Title: Whole-cell proteome of human NCI-H1568 lung adenocarcinoma cells (rows 1–446 of 7151)

NCI-H1568 is a human lung adenocarcinoma cell line derived from a lymph node metastasis. It is used as a model of SMARCA4-deficient cancer, in which cells come to rely on the paralogous BAF chromatin-remodelling ATPase SMARCA2. Whole-cell lysates were pooled from cultures treated for 4 h with vehicle (DMSO) or test compounds at 100 nM, including the VHL-recruiting SMARCA2 degrader ACBI2 and a closely related analogue that cannot bind VHL.

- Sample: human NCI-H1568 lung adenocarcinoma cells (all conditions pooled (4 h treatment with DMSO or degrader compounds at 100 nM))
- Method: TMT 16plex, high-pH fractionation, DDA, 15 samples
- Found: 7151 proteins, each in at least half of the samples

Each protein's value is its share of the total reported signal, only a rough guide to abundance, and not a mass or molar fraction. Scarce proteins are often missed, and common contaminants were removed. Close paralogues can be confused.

Keratin, type II cytoskeletal 8 (KRT8): 0.81%; Neuroblast differentiation-associated protein AHNAK (AHNAK): 0.74%; Plectin (PLEC): 0.54%; Keratin, type I cytoskeletal 18 (KRT18): 0.47%; Actin, cytoplasmic 1 (ACTB): 0.36%; Desmoplakin (DSP): 0.36%; DNA-dependent protein kinase catalytic subunit (PRKDC): 0.32%; Cytoplasmic dynein 1 heavy chain 1 (DYNC1H1): 0.32%; Elongation factor 1-alpha 1 (EEF1A1/EEF1A1P5): 0.31%; Filamin-A (FLNA): 0.29%; Heat shock protein HSP 90-alpha (HSP90AA1): 0.28%; Pyruvate kinase PKM (PKM): 0.27%; Ras GTPase-activating-like protein IQGAP1 (IQGAP1): 0.24%; Myosin-9 (MYH9): 0.24%; Heat shock cognate 71 kDa protein (HSPA8): 0.22%; Elongation factor 2 (EEF2): 0.22%; Tubulin beta-4B chain (TUBB4B): 0.22%; Histone H4 (H4C1): 0.21%; Microtubule actin crosslinking factor 1 (MACF1): 0.21%; Endoplasmin (HSP90B1): 0.2%; Alpha-actinin-4 (ACTN4): 0.2%; Phosphoglycerate kinase 1 (PGK1): 0.2%; Spectrin alpha chain, non-erythrocytic 1 (SPTAN1): 0.2%; Glyceraldehyde-3-phosphate dehydrogenase (GAPDH): 0.19%; Myoferlin (MYOF): 0.19%; Alpha-enolase (ENO1): 0.19%; Endoplasmic reticulum chaperone BiP (HSPA5): 0.18%; Tubulin alpha-1C chain (TUBA1C): 0.18%; L-lactate dehydrogenase A chain (LDHA): 0.17%.
Clathrin heavy chain 1 (CLTC): 0.17%; Spectrin beta chain, non-erythrocytic 1 (SPTBN1): 0.17%; Annexin A2 (ANXA2/ANXA2P2): 0.16%; Nesprin-2 (SYNE2): 0.15%; Epidermal growth factor receptor (EGFR): 0.15%; Stress-induced-phosphoprotein 1 (STIP1): 0.15%; Epiplakin (EPPK1): 0.15%; Talin-1 (TLN1): 0.15%; Vinculin (VCL): 0.15%; Heterogeneous nuclear ribonucleoprotein U (HNRNPU): 0.15%; Ezrin (EZR): 0.14%; Pre-mRNA-processing-splicing factor 8 (PRPF8): 0.14%; Kinectin (KTN1): 0.14%; T-complex protein 1 subunit epsilon (CCT5): 0.14%; 60 kDa heat shock protein, mitochondrial (HSPD1): 0.14%; 14-3-3 protein epsilon (YWHAE): 0.14%; Nucleolin (NCL): 0.13%; Bifunctional glutamate/proline--tRNA ligase (EPRS1): 0.13%; Fatty acid synthase (FASN): 0.13%; Peptidyl-prolyl cis-trans isomerase A (PPIA): 0.13%; Heat shock 70 kDa protein 4 (HSPA4): 0.13%; Eukaryotic initiation factor 4A-I (EIF4A1): 0.13%; Heat shock protein HSP 90-beta (HSP90AB1): 0.13%; U5 small nuclear ribonucleoprotein 200 kDa helicase (SNRNP200): 0.13%; LIM domain and actin-binding protein 1 (LIMA1): 0.13%; Keratin, type I cytoskeletal 19 (KRT19): 0.13%; Histone H2B type 1-J (H2BC11/H2BC21/H2BC3): 0.12%; Microtubule-associated protein (MAP4): 0.12%; E3 SUMO-protein ligase RanBP2 (RANBP2): 0.12%.
Calreticulin (CALR): 0.12%; Eukaryotic translation initiation factor 4 gamma 1 (EIF4G1): 0.12%; Nucleophosmin (NPM1): 0.12%; Heat shock protein 105 kDa (HSPH1): 0.12%; Fructose-bisphosphate aldolase A (ALDOA): 0.12%; Stalled ribosome sensor GCN1 (GCN1): 0.12%; Heterogeneous nuclear ribonucleoprotein M (HNRNPM): 0.12%; Prelamin-A/C (LMNA): 0.12%; Glycogen phosphorylase, liver form (PYGL): 0.11%; X-ray repair cross-complementing protein 6 (XRCC6): 0.11%; Transketolase (TKT): 0.11%; Proliferation marker protein Ki-67 (MKI67): 0.11%; Protein AHNAK2 (AHNAK2): 0.11%; Annexin A1 (ANXA1): 0.11%; Heat shock-related 70 kDa protein 2 (HSPA2): 0.11%; DNA topoisomerase 2-beta (TOP2B): 0.11%; Transitional endoplasmic reticulum ATPase (VCP): 0.11%; CAP-Gly domain-containing linker protein 1 (CLIP1): 0.11%; Nucleoprotein TPR (TPR): 0.11%; Calnexin (CANX): 0.11%; DNA topoisomerase 1 (TOP1): 0.11%; T-complex protein 1 subunit theta (CCT8): 0.1%; Nuclear mitotic apparatus protein 1 (NUMA1): 0.1%; Hypoxia up-regulated protein 1 (HYOU1): 0.1%; Large ribosomal subunit protein uL3 (RPL3): 0.1%; Plastin-3 (PLS3): 0.1%; Sarcoplasmic/endoplasmic reticulum calcium ATPase 2 (ATP2A2): 0.1%; Protein disulfide-isomerase A3 (PDIA3): 0.1%; Peroxiredoxin-1 (PRDX1): 0.1%.
Threonine--tRNA ligase 1, cytoplasmic (TARS1): 0.1%; Tropomyosin 3 (TPM3): 0.1%; Catenin alpha-1 (CTNNA1): 0.1%; Alpha-actinin-1 (ACTN1): 0.1%; T-complex protein 1 subunit beta (CCT2): 0.1%; Stress-70 protein, mitochondrial (HSPA9): 0.1%; Poly [ADP-ribose] polymerase 1 (PARP1): 0.099%; Leucine-rich PPR motif-containing protein, mitochondrial (LRPPRC): 0.099%; Ribosome-binding protein 1 (RRBP1): 0.098%; DNA damage-binding protein 1 (DDB1): 0.098%; Filamin-B (FLNB): 0.098%; Unconventional myosin-VI (MYO6): 0.097%; X-ray repair cross-complementing protein 5 (XRCC5): 0.097%; Heterogeneous nuclear ribonucleoprotein Q (SYNCRIP): 0.096%; Elongation factor 1-gamma (EEF1G): 0.095%; Alanine--tRNA ligase, cytoplasmic (AARS1): 0.094%; Periplakin (PPL): 0.094%; Coatomer subunit beta' (COPB2): 0.094%; Puromycin-sensitive aminopeptidase (NPEPPS): 0.094%; Dystonin (DST): 0.092%; Transferrin receptor protein 1 (TFRC): 0.092%; Myosin-14 (MYH14): 0.092%; C-1-tetrahydrofolate synthase, cytoplasmic (MTHFD1): 0.092%; L-lactate dehydrogenase B chain (LDHB): 0.091%; Vigilin (HDLBP): 0.091%; Nucleoside diphosphate kinase B (NME2): 0.09%; Structural maintenance of chromosomes protein 3 (SMC3): 0.09%; Calpastatin (CAST): 0.09%; Peptidyl-prolyl cis-trans isomerase B (PPIB): 0.089%.
Cofilin-1 (CFL1): 0.088%; Heterogeneous nuclear ribonucleoprotein K (HNRNPK): 0.088%; Coatomer subunit alpha (COPA): 0.087%; ATP-dependent RNA helicase A (DHX9): 0.086%; Importin-5 (IPO5): 0.086%; Protein disulfide-isomerase A4 (PDIA4): 0.086%; Golgin subfamily B member 1 (GOLGB1): 0.086%; Neutral alpha-glucosidase AB (GANAB): 0.084%; Protein disulfide-isomerase (P4HB): 0.084%; Peptidyl-prolyl cis-trans isomerase FKBP4 (FKBP4): 0.084%; Glucose-6-phosphate isomerase (GPI): 0.084%; 26S proteasome regulatory subunit 4 (PSMC1): 0.084%; Eukaryotic translation initiation factor 3 subunit A (EIF3A): 0.083%; Polyadenylate-binding protein 1 (PABPC1): 0.083%; Adenylyl cyclase-associated protein 1 (CAP1): 0.083%; T-complex protein 1 subunit gamma (CCT3): 0.083%; Cytoskeleton-associated protein 5 (CKAP5): 0.082%; Keratin, type II cytoskeletal 7 (KRT7): 0.082%; T-complex protein 1 subunit delta (CCT4): 0.082%; High mobility group protein B1 (HMGB1/HMGB1P1): 0.082%; Structural maintenance of chromosomes protein 1A (SMC1A): 0.082%; Heterogeneous nuclear ribonucleoproteins C1/C2 (HNRNPC): 0.082%; Coatomer subunit beta (COPB1): 0.082%; 26S proteasome non-ATPase regulatory subunit 2 (PSMD2): 0.081%; E3 ubiquitin-protein ligase RNF213 (RNF213): 0.081%; Fibronectin (FN1): 0.08%; Brain acid soluble protein 1 (BASP1): 0.08%; Small ribosomal subunit protein uS3 (RPS3): 0.079%; Large ribosomal subunit protein uL18 (RPL5): 0.079%.
Heat shock 70 kDa protein 1B (HSPA1B/HSPA1A): 0.079%; Early endosome antigen 1 (EEA1): 0.079%; Double-stranded RNA-specific adenosine deaminase (ADAR): 0.079%; Kinesin-1 heavy chain (KIF5B): 0.078%; Phosphoglycerate mutase 1 (PGAM1): 0.078%; E3 ubiquitin-protein ligase UBR4 (UBR4): 0.078%; 14-3-3 protein sigma (SFN): 0.077%; Transgelin-2 (TAGLN2): 0.077%; 26S proteasome regulatory subunit 6A (PSMC3): 0.077%; 26S proteasome non-ATPase regulatory subunit 1 (PSMD1): 0.077%; 14-3-3 protein zeta/delta (YWHAZ): 0.077%; Heterogeneous nuclear ribonucleoproteins A2/B1 (HNRNPA2B1): 0.075%; T-complex protein 1 subunit zeta (CCT6A): 0.075%; Histone H1.4 (H1-4): 0.075%; Malate dehydrogenase, mitochondrial (MDH2): 0.075%; Splicing factor 3B subunit 3 (SF3B3): 0.075%; Myosin-10 (MYH10): 0.075%; Midasin (MDN1): 0.075%; ATP-dependent RNA helicase DHX15 (DHX15): 0.075%; Dolichyl-diphosphooligosaccharide--protein glycosyltransferase subunit 1 (RPN1): 0.074%; Protein-glutamine gamma-glutamyltransferase 2 (TGM2): 0.074%; Lupus La protein (SSB): 0.074%; Lysine--tRNA ligase (KARS1): 0.073%; Splicing factor, proline- and glutamine-rich (SFPQ): 0.073%; Exportin-2 (CSE1L): 0.073%; Multifunctional protein CAD (CAD): 0.073%; T-complex protein 1 subunit alpha (TCP1): 0.073%; SWI/SNF-related matrix-associated actin-dependent regulator of chromatin subfamily A member 5 (SMARCA5): 0.073%; Integrin beta-4 (ITGB4): 0.072%.
Triosephosphate isomerase (TPI1): 0.071%; Ubiquitin-like modifier-activating enzyme 1 (UBA1): 0.071%; Staphylococcal nuclease domain-containing protein 1 (SND1): 0.071%; Peroxiredoxin-6 (PRDX6): 0.071%; Sodium/potassium-transporting ATPase subunit alpha-1 (ATP1A1): 0.071%; ATP-citrate synthase (ACLY): 0.07%; Cullin-4A (CUL4A): 0.07%; Glycine--tRNA ligase (GARS1): 0.07%; Eukaryotic translation initiation factor 2 subunit 1 (EIF2S1): 0.07%; B-cell receptor-associated protein 31 (BCAP31): 0.07%; Proliferation-associated protein 2G4 (PA2G4): 0.069%; Small subunit processome component 20 homolog (UTP20): 0.069%; Probable ATP-dependent RNA helicase DDX17 (DDX17): 0.069%; Interleukin enhancer-binding factor 3 (ILF3): 0.068%; Small ribosomal subunit protein uS2 (RPSA): 0.068%; E3 ubiquitin-protein ligase HUWE1 (HUWE1): 0.068%; Eukaryotic translation initiation factor 4 gamma 2 (EIF4G2): 0.068%; N-alpha-acetyltransferase 15, NatA auxiliary subunit (NAA15): 0.068%; Small ribosomal subunit protein eS1 (RPS3A): 0.068%; Actin, gamma-enteric smooth muscle (ACTG2/ACTA2): 0.068%; Eukaryotic translation initiation factor 3 subunit B (EIF3B): 0.068%; CCR4-NOT transcription complex subunit 1 (CNOT1): 0.067%; General transcription factor II-I (GTF2I): 0.067%; Isoleucine--tRNA ligase, cytoplasmic (IARS1): 0.067%; Heterogeneous nuclear ribonucleoprotein A1 (HNRNPA1/HNRNPA1L3): 0.067%; Supervillin (SVIL): 0.067%; Protein RRP5 homolog (PDCD11): 0.067%; Trifunctional purine biosynthetic protein adenosine-3 (GART): 0.067%; Proteasome adapter and scaffold protein ECM29 (ECPAS): 0.067%.
Cullin-associated NEDD8-dissociated protein 1 (CAND1): 0.067%; Non-POU domain-containing octamer-binding protein (NONO): 0.067%; Insulin-like growth factor 2 mRNA-binding protein 3 (IGF2BP3): 0.067%; Arginine--tRNA ligase, cytoplasmic (RARS1): 0.066%; Rab GDP dissociation inhibitor beta (GDI2): 0.066%; Nucleolar RNA helicase 2 (DDX21): 0.066%; Exosome RNA helicase MTR4 (MTREX): 0.066%; Importin-7 (IPO7): 0.066%; Fermitin family homolog 2 (FERMT2): 0.066%; FACT complex subunit SPT16 (SUPT16H): 0.066%; T-complex protein 1 subunit eta (CCT7): 0.066%; Inosine-5'-monophosphate dehydrogenase 2 (IMPDH2): 0.066%; Structural maintenance of chromosomes flexible hinge domain-containing protein 1 (SMCHD1): 0.066%; Splicing factor 3B subunit 1 (SF3B1): 0.065%; Major vault protein (MVP): 0.065%; Glutamine--fructose-6-phosphate aminotransferase [isomerizing] 1 (GFPT1): 0.065%; Catenin delta-1 (CTNND1): 0.065%; Vimentin (VIM): 0.065%; Probable ATP-dependent RNA helicase DDX46 (DDX46): 0.064%; Nuclear autoantigenic sperm protein (NASP): 0.064%; Trifunctional enzyme subunit alpha, mitochondrial (HADHA): 0.064%; Translationally-controlled tumor protein (TPT1): 0.064%; Treacle protein (TCOF1): 0.064%; Splicing factor 3B subunit 2 (SF3B2): 0.064%; DNA repair protein RAD50 (RAD50): 0.064%; Isocitrate dehydrogenase [NADP] cytoplasmic (IDH1): 0.064%; Eukaryotic translation initiation factor 5B (EIF5B): 0.064%; UDP-glucose:glycoprotein glucosyltransferase 1 (UGGT1): 0.063%; WD repeat-containing protein 1 (WDR1): 0.063%.
SERPINE1 mRNA-binding protein 1 (SERBP1): 0.063%; Heterogeneous nuclear ribonucleoprotein L (HNRNPL): 0.063%; ERO1-like protein alpha (ERO1A): 0.063%; Regulator of nonsense transcripts 1 (UPF1): 0.063%; Transcription intermediary factor 1-beta (TRIM28): 0.063%; Non-selective voltage-gated ion channel VDAC2 (VDAC2): 0.063%; EH domain-containing protein 1 (EHD1): 0.062%; Profilin-1 (PFN1): 0.062%; Sister chromatid cohesion protein PDS5 homolog A (PDS5A): 0.062%; Exportin-1 (XPO1): 0.062%; Hepatoma-derived growth factor (HDGF): 0.062%; AP-2 complex subunit beta (AP2B1): 0.061%; Large ribosomal subunit protein uL4 (RPL4): 0.061%; Cingulin (CGN): 0.061%; RNA cytosine C(5)-methyltransferase NSUN2 (NSUN2): 0.06%; Amino acid transporter heavy chain SLC3A2 (SLC3A2): 0.06%; Bifunctional purine biosynthesis protein ATIC (ATIC): 0.06%; 182 kDa tankyrase-1-binding protein (TNKS1BP1): 0.06%; Programmed cell death 6-interacting protein (PDCD6IP): 0.06%; Gelsolin (GSN): 0.06%; Eukaryotic translation initiation factor 5A-1 (EIF5A/EIF5AL1): 0.06%; Structural maintenance of chromosomes protein 2 (SMC2): 0.06%; Chromodomain-helicase-DNA-binding protein 4 (CHD4): 0.059%; Methionine--tRNA ligase, cytoplasmic (MARS1): 0.059%; Inositol 1,4,5-trisphosphate-gated calcium channel ITPR3 (ITPR3): 0.059%; Matrin-3 (MATR3): 0.059%; Junction plakoglobin (JUP): 0.059%; Large ribosomal subunit protein uL10 (RPLP0/RPLP0P6): 0.059%; Integrin alpha-6 (ITGA6): 0.059%.
Small ribosomal subunit protein uS5 (RPS2): 0.059%; HEAT repeat-containing protein 1 (HEATR1): 0.058%; Thioredoxin reductase 1, cytoplasmic (TXNRD1): 0.058%; Importin subunit beta-1 (KPNB1): 0.058%; Annexin A5 (ANXA5): 0.058%; Calumenin (CALU): 0.058%; Heterogeneous nuclear ribonucleoprotein D0 (HNRNPD): 0.058%; Integrin alpha-2 (ITGA2): 0.058%; DNA replication licensing factor MCM4 (MCM4): 0.058%; Lamin-B1 (LMNB1): 0.057%; Adenosylhomocysteinase (AHCY): 0.057%; ATP-dependent RNA helicase DDX1 (DDX1): 0.057%; Ubiquitin-ribosomal protein eS31 fusion protein (RPS27A): 0.057%; Cold shock domain-containing protein E1 (CSDE1): 0.057%; Lipopolysaccharide-responsive and beige-like anchor protein (LRBA): 0.056%; Leucine--tRNA ligase, cytoplasmic (LARS1): 0.056%; GMP synthase [glutamine-hydrolyzing] (GMPS): 0.056%; Monofunctional C1-tetrahydrofolate synthase, mitochondrial (MTHFD1L): 0.056%; eIF5-mimic protein 1 (BZW2): 0.056%; Cytoskeleton-associated protein 4 (CKAP4): 0.056%; ATP synthase F(1) complex subunit alpha, mitochondrial (ATP5F1A): 0.056%; ATP-dependent RNA helicase DDX3X (DDX3X): 0.056%; DNA replication licensing factor MCM2 (MCM2): 0.056%; Lamina-associated polypeptide 2, isoform alpha (TMPO): 0.056%; DNA topoisomerase 2-alpha (TOP2A): 0.056%; Zona occludens protein 1 (TJP1): 0.056%; Heterogeneous nuclear ribonucleoprotein U-like protein 2 (HNRNPUL2): 0.056%; Calpain-1 catalytic subunit (CAPN1): 0.055%; Small ribosomal subunit protein RACK1 (RACK1): 0.055%.
Receptor-type tyrosine-protein phosphatase F (PTPRF): 0.055%; 116 kDa U5 small nuclear ribonucleoprotein component (EFTUD2): 0.055%; ATP-dependent 6-phosphofructokinase, platelet type (PFKP): 0.055%; Reticulocalbin-1 (RCN1): 0.055%; STE20-like serine/threonine-protein kinase (SLK): 0.054%; Thyroid hormone receptor-associated protein 3 (THRAP3): 0.054%; Protein PRRC2C (PRRC2C): 0.054%; Interleukin enhancer-binding factor 2 (ILF2): 0.054%; Rho-associated protein kinase 2 (ROCK2): 0.054%; Zinc finger protein 638 (ZNF638): 0.054%; Coatomer subunit gamma-1 (COPG1): 0.054%; SUMO-activating enzyme subunit 2 (UBA2): 0.054%; Serpin H1 (SERPINH1): 0.054%; 14-3-3 protein beta/alpha (YWHAB): 0.054%; Catenin beta-1 (CTNNB1): 0.054%; Non-selective voltage-gated ion channel VDAC1 (VDAC1): 0.053%; Radixin (RDX): 0.053%; Eukaryotic translation initiation factor 3 subunit C (EIF3C/EIF3CL): 0.053%; Small ribosomal subunit protein eS4, X isoform (RPS4X): 0.053%; Ubiquitin carboxyl-terminal hydrolase 7 (USP7): 0.053%; Coatomer subunit delta (ARCN1): 0.053%; Afadin (AFDN): 0.053%; Aspartate--tRNA ligase, cytoplasmic (DARS1): 0.052%; A-kinase anchor protein 9 (AKAP9): 0.052%; Far upstream element-binding protein 1 (FUBP1): 0.052%; Glycogen phosphorylase, brain form (PYGB): 0.052%; DnaJ homolog subfamily C member 13 (DNAJC13): 0.052%; Transaldolase (TALDO1): 0.052%; Tyrosine--tRNA ligase, cytoplasmic (YARS1): 0.052%.
Serine/threonine-protein phosphatase 2A 65 kDa regulatory subunit A alpha isoform (PPP2R1A): 0.052%; RNA cytidine acetyltransferase (NAT10): 0.052%; Calmodulin-3 (CALM3/CALM2/CALM1): 0.052%; A-kinase anchor protein 13 (AKAP13): 0.051%; BOS complex subunit NOMO2 (NOMO2): 0.051%; Hexokinase-1 (HK1): 0.051%; DNA mismatch repair protein Msh6 (MSH6): 0.051%; Scaffold attachment factor B1 (SAFB): 0.051%; AP-3 complex subunit delta-1 (AP3D1): 0.051%; Heat shock protein beta-1 (HSPB1): 0.051%; Cation-independent mannose-6-phosphate receptor (IGF2R): 0.051%; AP-2 complex subunit alpha-1 (AP2A1): 0.051%; Malate dehydrogenase, cytoplasmic (MDH1): 0.051%; Serine/arginine-rich splicing factor 1 (SRSF1): 0.051%; Glucose-6-phosphate 1-dehydrogenase (G6PD): 0.051%; Nuclear pore complex protein Nup93 (NUP93): 0.05%; Nuclear migration protein nudC (NUDC): 0.05%; Protein flightless-1 homolog (FLII): 0.05%; Ubiquitin-like modifier-activating enzyme 6 (UBA6): 0.05%; Large ribosomal subunit protein uL1 (RPL10A): 0.05%; Brefeldin A-inhibited guanine nucleotide-exchange protein 1 (ARFGEF1): 0.05%; Spliceosome RNA helicase DDX39B (DDX39B): 0.05%; Death-inducer obliterator 1 (DIDO1): 0.05%; NADPH--cytochrome P450 reductase (POR): 0.05%; rRNA 2'-O-methyltransferase fibrillarin (FBL): 0.05%; Glutamine--tRNA ligase (QARS1): 0.049%; Heterogeneous nuclear ribonucleoprotein A3 (HNRNPA3): 0.049%; Protein S100-A11 (S100A11): 0.049%; Golgin subfamily A member 4 (GOLGA4): 0.049%.
Probable ATP-dependent RNA helicase DDX27 (DDX27): 0.049%; Catechol O-methyltransferase (COMT): 0.049%; RNA-binding motif protein, X chromosome (RBMX): 0.049%; Nck-associated protein 1 (NCKAP1): 0.049%; Glutathione S-transferase omega-1 (GSTO1): 0.049%; LIM domain only protein 7 (LMO7): 0.049%; Inorganic pyrophosphatase (PPA1): 0.049%; Probable ATP-dependent RNA helicase DDX5 (DDX5): 0.048%; Moesin (MSN): 0.048%; 26S proteasome regulatory subunit 8 (PSMC5): 0.048%; Tripartite motif-containing protein 29 (TRIM29): 0.048%; Perilipin-3 (PLIN3): 0.048%; Protein phosphatase 1 regulatory subunit 12A (PPP1R12A): 0.048%; Eukaryotic translation initiation factor 2 subunit 2 (EIF2S2): 0.048%; Serrate RNA effector molecule homolog (SRRT): 0.048%; Calponin-3 (CNN3): 0.048%; Structural maintenance of chromosomes protein 4 (SMC4): 0.048%; Eukaryotic translation initiation factor 2 subunit 3 (EIF2S3/EIF2S3B): 0.048%; Ubiquitin carboxyl-terminal hydrolase 14 (USP14): 0.048%; Heterogeneous nuclear ribonucleoprotein R (HNRNPR): 0.048%; DNA replication licensing factor MCM7 (MCM7): 0.048%; Uveal autoantigen with coiled-coil domains and ankyrin repeats (UACA): 0.048%; DNA-directed RNA polymerase II subunit RPB1 (POLR2A): 0.047%; Aspartate aminotransferase, mitochondrial (GOT2): 0.047%; RuvB-like 1 (RUVBL1): 0.047%; Telomere-associated protein RIF1 (RIF1): 0.047%; Chloride intracellular channel protein 4 (CLIC4): 0.047%; Prolyl endopeptidase (PREP): 0.047%; Tyrosine-protein kinase BAZ1B (BAZ1B): 0.047%.
Glycogen debranching enzyme (AGL): 0.047%; Protein unc-45 homolog A (UNC45A): 0.047%; Large ribosomal subunit protein uL14 (RPL23): 0.047%; Spermine synthase (SMS): 0.047%; ATP-dependent DNA helicase Q1 (RECQL): 0.047%; Spliceosome associated factor 3, U4/U6 recycling protein (SART3): 0.047%; Kinetochore-associated protein 1 (KNTC1): 0.047%; Phosphoglucomutase-1 (PGM1): 0.047%; Nuclear pore complex protein Nup98-Nup96 (NUP98): 0.046%; Myb-binding protein 1A (MYBBP1A): 0.046%; ATP-binding cassette sub-family E member 1 (ABCE1): 0.046%; Acetyl-CoA carboxylase 1 (ACACA): 0.046%; Calpain-2 catalytic subunit (CAPN2): 0.046%; Aspartyl/asparaginyl beta-hydroxylase (ASPH): 0.046%; DNA replication licensing factor MCM6 (MCM6): 0.046%; GTP-binding nuclear protein Ran (RAN): 0.046%; Condensin complex subunit 1 (NCAPD2): 0.046%; Isocitrate dehydrogenase [NADP], mitochondrial (IDH2): 0.046%; ATP synthase F(1) complex subunit beta, mitochondrial (ATP5F1B): 0.046%; Small ribosomal subunit protein eS19 (RPS19): 0.046%; Pre-mRNA-processing factor 6 (PRPF6): 0.046%; Proliferating cell nuclear antigen (PCNA): 0.046%; Histone H3.2 (H3C15): 0.046%; Exportin-5 (XPO5): 0.046%; CD2-associated protein (CD2AP): 0.046%; Protein CDV3 homolog (CDV3): 0.046%; Signal recognition particle subunit SRP72 (SRP72): 0.046%; Ubiquitin carboxyl-terminal hydrolase 9X (USP9X/USP9Y): 0.046%; Polypyrimidine tract-binding protein 1 (PTBP1): 0.045%.
ADP/ATP translocase 3 (SLC25A6): 0.045%; Lamin-B2 (LMNB2): 0.045%; E3 ubiquitin-protein ligase UBR5 (UBR5): 0.045%; Protein disulfide-isomerase A6 (PDIA6): 0.045%; MICOS complex subunit MIC60 (IMMT): 0.045%; Small ribosomal subunit protein uS17 (RPS11): 0.045%; Dynamin-1-like protein (DNM1L): 0.045%; 26S proteasome regulatory subunit 10B (PSMC6): 0.045%; Golgi apparatus protein 1 (GLG1): 0.045%; Host cell factor 1 (HCFC1): 0.045%; Heterogeneous nuclear ribonucleoprotein U-like protein 1 (HNRNPUL1): 0.045%; Serpin B5 (SERPINB5): 0.045%; Testin (TES): 0.045%; Bifunctional phosphoribosylaminoimidazole carboxylase/phosphoribosylaminoimidazole succinocarboxamide synthetase (PAICS): 0.045%; Desmoglein-2 (DSG2): 0.045%; General vesicular transport factor p115 (USO1): 0.045%; Far upstream element-binding protein 2 (KHSRP): 0.045%; ATP-dependent RNA helicase DDX18 (DDX18): 0.044%; CTP synthase 1 (CTPS1): 0.044%; Parkinson disease protein 7 (PARK7): 0.044%; Ubiquitin carboxyl-terminal hydrolase 24 (USP24): 0.044%; Large ribosomal subunit protein eL6 (RPL6): 0.044%; Translocation protein SEC63 homolog (SEC63): 0.044%; Actin-related protein 3 (ACTR3): 0.044%; Valine--tRNA ligase (VARS1): 0.043%; Protein Niban 2 (NIBAN2): 0.043%; RuvB-like 2 (RUVBL2): 0.043%; Protein arginine N-methyltransferase 1 (PRMT1): 0.043%; Thyroid receptor-interacting protein 11 (TRIP11): 0.043%.
eIF5-mimic protein 2 (BZW1): 0.043%; Sister chromatid cohesion protein PDS5 homolog B (PDS5B): 0.043%; Signal recognition particle subunit SRP68 (SRP68): 0.043%; Leukotriene A-4 hydrolase (LTA4H): 0.043%; Dolichyl-diphosphooligosaccharide--protein glycosyltransferase subunit 2 (RPN2): 0.043%; DNA replication licensing factor MCM5 (MCM5): 0.043%; Dynactin subunit 1 (DCTN1): 0.043%; RNA-splicing ligase RtcB homolog (RTCB): 0.042%; Dedicator of cytokinesis protein 5 (DOCK5): 0.042%; Transcription elongation factor SPT5 (SUPT5H): 0.042%; ADP-ribosylation factor 1 (ARF1/ARF3): 0.042%.

Simple-epithelial keratins KRT8 and KRT18 rank near the top alongside desmoplakin, plectin and epiplakin, as expected for a carcinoma line. EGFR is also among the leading proteins. Very large proteins such as AHNAK, PRKDC, DYNC1H1 and MACF1 rank high partly because summed peptide signal favours long proteins.